Mgp – Matrix Gla protein in Rattus norvegicus [P08494]

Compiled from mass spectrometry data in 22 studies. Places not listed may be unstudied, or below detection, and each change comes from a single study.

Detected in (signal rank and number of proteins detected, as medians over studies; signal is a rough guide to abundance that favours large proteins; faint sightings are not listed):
• periodontal ligament | rank 45 of 600 (1 study)
• bone marrow mesenchymal stromal cells | rank 200 of 7300 (1 study)
• atrial cardiomyocytes | rank 940 of 4400 (1 study)
• cerebrospinal fluid | rank 380 of 730 (2 studies, 280 to 480)
• RCS cells | rank 900 of 3400 (1 study)
• cardiomyocytes | rank 1100 of 4000 (1 study)
• cochlea | rank 840 of 2000 (1 study)
• lung | rank 1700 of 5100 (3 studies, 1200 to 3300)
• glomerulus | rank 2000 of 6200 (1 study)
• kidney tubules | rank 2000 of 5900 (1 study)
• cerebral cortex | rank 1700 of 3900 (1 study)
• spinal cord | rank 2200 of 7100 (1 study)
• heart | rank 2000 of 5400 (2 studies, 730 to 3200)
• right atrium | rank 2400 of 5700 (1 study)
• kidney | rank 1700 of 2800 (4 studies, 1200 to 2000)
• left atrium | rank 3600 of 5600 (1 study)

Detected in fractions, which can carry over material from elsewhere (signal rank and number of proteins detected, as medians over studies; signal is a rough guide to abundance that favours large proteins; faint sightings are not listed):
• C6 cells, culture medium | rank 160 of 630 (1 study)

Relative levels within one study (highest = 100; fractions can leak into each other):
• lung 100, kidney 85, testis 8
• microvascular fragment spheroids 100, angiotumoroids 30

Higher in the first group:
• angiotumoroids of primary rat breast tumor cells co-cultured with adipose-derived microvascular fragments in low-attachment culture vs spheroids of primary rat breast tumor cells grown in low-attachment culture; angiotumoroid (tumor cells plus microvascular fragments) vs tumor cell spheroid: quantified only in Angiotumoroid (n=4)
• right cerebral cortex of adult rats; MCAO with 7 days reperfusion vs sham: 3-fold (n=4)
• lung tissue of rats; 3 h after oleic acid vs before treatment: 2.1-fold (n=3)
• lung tissue of rats; 24 h after oleic acid vs before treatment: 2.1-fold (n=3)

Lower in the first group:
• angiotumoroids of primary rat breast tumor cells co-cultured with adipose-derived microvascular fragments in low-attachment culture vs spheroids of rat adipose-derived microvascular fragments grown in low-attachment culture; angiotumoroid (tumor cells plus microvascular fragments) vs microvascular fragment spheroid: 3.1-fold (n=4)
• rat RCS chondrosarcoma cells; Torin1 vs untreated, wild type: 2.3-fold (n=4)
• rat RCS chondrosarcoma cells; Torin1 vs untreated, Fam134a knockout: 2.4-fold (n=4)
• rat RCS chondrosarcoma cells; Torin1 vs untreated, Fam134a/b/c triple knockout: 2.4-fold (n=4)
• rat RCS chondrosarcoma cells; Torin1 vs untreated, Tex264 knockout: 2.1-fold (n=4)

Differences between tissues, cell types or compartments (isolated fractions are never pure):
• femoral bone tissue of rats; defect callus with scaffold vs contralateral bone, non-diabetic rats, 21 days: 2.3-fold lower (n=4)
• Rattus norvegicus; kidney vs liver: quantified only in kidney (n=3)
• heart tissue of rats; right atrium vs right ventricle: 4.2-fold higher (n=3)
• Rattus norvegicus; testis vs kidney: 10-fold lower (n=4)